## VIT_04s0079g00530 Isocitrate dehydrogenase in Vitis vinifera

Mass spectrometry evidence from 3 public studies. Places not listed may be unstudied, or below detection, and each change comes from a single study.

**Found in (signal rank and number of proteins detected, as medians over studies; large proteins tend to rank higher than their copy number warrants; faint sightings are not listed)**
- young leaf (Vitis vinifera with Grapevine red blotch virus) — rank 180 of 2400 (1 study)
- young leaf — rank 210 of 2400 (1 study)
- berry mesocarp — rank 190 of 1400 (1 study)
- berry skin (Vitis vinifera with Vitis labrusca) — rank 150 of 820 (1 study)
- leaf petiole (Vitis vinifera with Grapevine red blotch virus) — rank 400 of 4000 (1 study)
- leaf (Vitis vinifera with Grapevine red blotch virus) — rank 360 of 3000 (1 study)
- berry skin (Vitis vinifera with Vitis berlandieri with Vitis riparia) — rank 210 of 1000 (1 study)
- leaf — rank 380 of 2900 (1 study)
- berry skin — rank 230 of 1000 (1 study)
- leaf petiole — rank 520 of 3900 (1 study)

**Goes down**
- berry mesocarp of Niagara Rosada grapevine; veraison vs pre-veraison: 1.7x (n=3)
- berry mesocarp of Niagara Rosada grapevine; post-veraison vs pre-veraison: 2.7x (n=3)